**Calx Na/Ca-exchange protein, isoform G, Drosophila melanogaster**

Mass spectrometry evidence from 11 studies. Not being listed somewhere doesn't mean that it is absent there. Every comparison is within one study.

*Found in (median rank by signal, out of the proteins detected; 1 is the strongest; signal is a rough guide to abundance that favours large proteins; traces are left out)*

- head — rank 940 of 4600 (4 studies, 250 to 2000)
- midgut — rank 730 of 2400 (1 study)
- whole body — rank 1200 of 3100 (3 studies, 1000 to 1300)
- testis — rank 1900 of 5700 (1 study)
- prepupa — rank 2400 of 6900 (1 study)
- larva — rank 2400 of 5100 (2 studies, 1200 to 3500)

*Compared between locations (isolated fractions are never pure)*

- jump muscle vs flight muscle — Drosophila melanogaster — 6.2x higher (n=2)